Title: CELE_K11G9.1 Carboxylic ester hydrolase, Caenorhabditis elegans [Q23010]

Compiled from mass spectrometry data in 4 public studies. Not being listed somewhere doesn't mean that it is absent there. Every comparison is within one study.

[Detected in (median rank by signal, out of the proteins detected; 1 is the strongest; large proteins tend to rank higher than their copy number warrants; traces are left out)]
  whole body [#2100 of 5100 (2 studies, 1400 to 2800)]
  dauer larva [#1700 of 3100 (1 study)]

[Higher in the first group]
  UV-B (60 mJ/cm2, 6 h) vs mock treatment — whole L1 larvae of Caenorhabditis elegans (wild type N2) — 1.9x (n=5)
  UV-B (60 mJ/cm2, 6 h) vs mock treatment — whole L1 larvae of Caenorhabditis elegans lin-52(n771) mutants — 2x (n=5)

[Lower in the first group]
  L3 larvae (exiting dauer) vs dauer larvae — whole daf-2(e1370) mutant Caenorhabditis elegans larvae — quantified only in dauer (n=3)